**Anapc10 (Anaphase-promoting complex subunit 10) in Mus musculus**

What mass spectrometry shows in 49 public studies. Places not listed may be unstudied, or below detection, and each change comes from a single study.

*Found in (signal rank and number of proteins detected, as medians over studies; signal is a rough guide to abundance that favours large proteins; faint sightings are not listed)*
morula  rank 2100 of 4300 (2 studies, 1700 to 2500)
neural progenitor cells  rank 2900 of 6300 (1 study)
NIH-3T3 cells  rank 3000 of 5700 (1 study)
Hepa 1-6 cells  rank 3600 of 7800 (1 study)
C2C12 cells  rank 3800 of 7200 (1 study)
kidney  rank 3700 of 6800 (1 study)
E0771 cells  rank 3600 of 6000 (1 study)
glomerulus  rank 3700 of 6300 (1 study)
embryonic fibroblasts  rank 4200 of 7700 (5 studies, 2900 to 4600)
small cell lung cancer cells  rank 3600 of 5700 (1 study)
pancreatic cancer organoids  rank 3400 of 5100 (1 study)
blood progenitor cells  rank 4500 of 8300 (1 study)
late 1-cell embryo  rank 3600 of 5200 (2 studies)
ML-1 cells  rank 4300 of 7100 (1 study)
embryonic stem cells  rank 4100 of 6400 (9 studies, middle half 3000 to 4300)
posterior presomitic mesoderm  rank 4700 of 7800 (1 study)
anterior presomitic mesoderm  rank 4800 of 7800 (1 study)
hematopoietic progenitor cells  rank 4400 of 6600 (1 study)
somites  rank 4900 of 7800 (1 study)
testis  rank 5500 of 9500 (2 studies, 5200 to 5700)
ovary  rank 5000 of 7900 (1 study)
B cells  rank 5000 of 7500 (1 study)
B16-F10 cells  rank 5000 of 7400 (1 study)
CD8+ T cells  rank 5200 of 7900 (1 study)
neuroblastoma tumor  rank 5300 of 8200 (2 studies, 3900 to 6700)
IMG microglial cells  rank 5200 of 7800 (2 studies, 5000 to 5400)
spinal cord stem cell cultures  rank 5200 of 7700 (1 study)
kidney glomerulus  rank 6100 of 8800 (1 study)
lung  rank 6500 of 9700 (1 study)
glomeruli  rank 6800 of 9700 (1 study)

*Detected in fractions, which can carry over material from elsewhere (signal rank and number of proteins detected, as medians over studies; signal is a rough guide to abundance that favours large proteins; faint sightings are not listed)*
C2C12 cells, nucleus  rank 1700 of 5800 (1 study)

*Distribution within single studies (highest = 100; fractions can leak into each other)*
morula 100, blastocyst 88, 8-cell embryo 63, late 1-cell embryo 49, down to late 2-cell embryo 24
fractions of neural stem cells: nucleus 100, whole 39, cytosol 27

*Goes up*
activated vs naive, in primary B cells from mouse lymph nodes: 5.2-fold (n=3)
LPS and IL-4 (24 h) vs naive, in CD19+ B cells sorted from lymph nodes of adult C57BL/6 mice: 3.9-fold (n=3)
anti-CD40 + IL-4 (40 h) vs naive, in B cells purified from lymph nodes of adult C57BL/6 mice: 3.7-fold (n=3)
anti-IgM (40 h) vs naive, in B cells purified from lymph nodes of adult C57BL/6 mice: 4.5-fold (n=3)
anti-IgM + anti-CD40 (40 h) vs naive, in B cells purified from lymph nodes of adult C57BL/6 mice: 6.1-fold (n=3)
anti-IgM + anti-CD40 + IL-4 (40 h) vs naive, in B cells purified from lymph nodes of adult C57BL/6 mice: 5.6-fold (n=3)
anti-IgM + IL-4 (40 h) vs naive, in B cells purified from lymph nodes of adult C57BL/6 mice: 5.5-fold (n=3)
morula vs 8-cell embryo, in mouse oocytes and preimplantation embryos: 1.6-fold (n=3)
early diplotene vs late pachytene spermatocytes, in sorted male germ cells from mouse testis: 2.3-fold (n=3)

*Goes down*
Ybx1 shRNA knockdown vs non-targeting shRNA, in mouse Ba/F3 pro-B cells expressing JAK2 V617F: 1.5-fold (n=4)
midostaurin (100 nM, 24 h) vs untreated, in subcellular fractions of mouse Ba/F3 cells expressing FLT3-ITD in the juxtamembrane domain: 2.2-fold (n=3)
200 nM halofuginone (5 h) vs untreated, in eIF2α S/S cells, in mouse embryonic fibroblasts with wild-type eIF2α (S/S): 1.3-fold (n=2)
LPS vs untreated, in ROSA control knockout cells, in RAW264.7-Dox-Cas9 mouse macrophage cells with Cas9 induced by doxycycline: 1.6-fold (n=3)

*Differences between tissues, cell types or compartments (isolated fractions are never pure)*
nucleus vs whole cell input, in mouse neural stem cells: 2.6-fold higher (n=4)
nucleus vs cytosol, in mouse neural stem cells: 3.6-fold higher (n=4)